## Nfkbil1 NF-kappa-B inhibitor-like protein 1 in Mus musculus

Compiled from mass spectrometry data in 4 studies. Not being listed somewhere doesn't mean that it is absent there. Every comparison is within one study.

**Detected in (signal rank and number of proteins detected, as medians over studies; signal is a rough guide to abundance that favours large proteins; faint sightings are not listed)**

  induced regulatory T cells  #1800 of 3800 (1 study)
  activated CD4+ T cells  #3300 of 4800 (1 study)

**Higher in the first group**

  round spermatids vs late diplotene spermatocytes — sorted male germ cells from mouse testis — 1.8× (n=3)

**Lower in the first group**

  HDAC1 knockout vs wild type, under classical Th2 polarisation — in vitro polarised CD4+ T cells from spleen and lymph nodes of mice — 1.4× (n=4)